# Cavia porcellus Eno1 Alpha-enolase [A9YWS9]

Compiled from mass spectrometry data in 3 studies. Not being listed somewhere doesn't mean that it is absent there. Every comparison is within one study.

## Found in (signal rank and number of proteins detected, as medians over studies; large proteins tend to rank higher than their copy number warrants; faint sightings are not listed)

retina  no. 2 of 6600 (1 study)
choroid  no. 53 of 6700 (1 study)
sclera  no. 66 of 6100 (1 study)
cochlea  no. 31 of 1300 (1 study)

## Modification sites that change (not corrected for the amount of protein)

S419 phosphorylation (XP_005004262.1): aortic constriction plus isoproterenol heart failure vs sham control, in left ventricle free wall of guinea pig hearts: 1.4-fold lower (n=4)